## SMNDC1 (Survival of motor neuron-related-splicing factor 30), Sus scrofa [F1S5M7]

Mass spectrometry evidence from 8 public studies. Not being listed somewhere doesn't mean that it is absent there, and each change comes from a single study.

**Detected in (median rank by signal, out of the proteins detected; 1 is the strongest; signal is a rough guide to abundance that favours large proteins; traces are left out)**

- pancreatic ductal organoids; no. 2400 of 8300 (1 study)
- peripheral blood mononuclear cells; no. 1600 of 2800 (1 study)
- granulosa cells; no. 2200 of 4300 (1 study)
- ileum; no. 2300 of 3300 (1 study)
- pancreas; no. 3500 of 6900 (1 study)
- longissimus dorsi muscle; no. 3300 of 5100 (1 study)
- anterior pituitary cells; no. 3800 of 6400 (1 study)
- lung; no. 4100 of 6100 (1 study)